**Bordetella pertussis BP3003 – Membrane protein [Q7VUS2]**

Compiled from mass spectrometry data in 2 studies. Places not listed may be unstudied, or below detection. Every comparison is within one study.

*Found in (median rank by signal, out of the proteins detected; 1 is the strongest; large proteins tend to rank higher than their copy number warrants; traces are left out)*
* cultured cells  rank 1200 of 2300 (1 study)

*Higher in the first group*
* iron-depleted vs iron-replete medium, wild type [Bordetella pertussis Tohama I cultured in Steiner-Scholte medium]: 3.1-fold (n=4)

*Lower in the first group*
* hfq deletion vs wild type, both in iron-depleted medium [Bordetella pertussis Tohama I cultured in Steiner-Scholte medium]: 2.8-fold (n=4)